## Tb927.1.990 – Enkuring domain-containig protein in Trypanosoma brucei

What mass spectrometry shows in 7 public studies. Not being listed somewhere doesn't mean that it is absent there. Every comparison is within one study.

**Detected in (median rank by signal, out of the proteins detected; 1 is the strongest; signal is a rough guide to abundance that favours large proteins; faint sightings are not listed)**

- bloodstream form | #1300 of 3900 (1 study)
- bloodstream-form parasites (Trypanosoma brucei brucei with Mus musculus) | #1800 of 5300 (1 study)
- cultured cells | #1900 of 3600 (5 studies, 1600 to 2200)